## PF3D7_1113800 (Uncharacterized protein) in Plasmodium falciparum [Q8IIM4]

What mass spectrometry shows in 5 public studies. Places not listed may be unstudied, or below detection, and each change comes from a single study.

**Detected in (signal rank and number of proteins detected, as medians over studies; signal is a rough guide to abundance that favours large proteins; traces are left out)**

gametocytes: #700 of 4300 (1 study)
cultured cells: #1500 of 3800 (2 studies, 1400 to 1600)
stage V gametocytes: #1400 of 2300 (1 study)
asexual blood stage (Plasmodium falciparum with Homo sapiens): #3100 of 5900 (1 study)

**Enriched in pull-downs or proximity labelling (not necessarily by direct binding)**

rapalog-induced miniTurbo recruitment to PfVAP vs no rapalog [streptavidin pull-downs from Plasmodium falciparum 3D7 blood-stage parasites expressing 2xFKBP-PfVAP and FRB-miniTurbo]: 2.5× (n=3)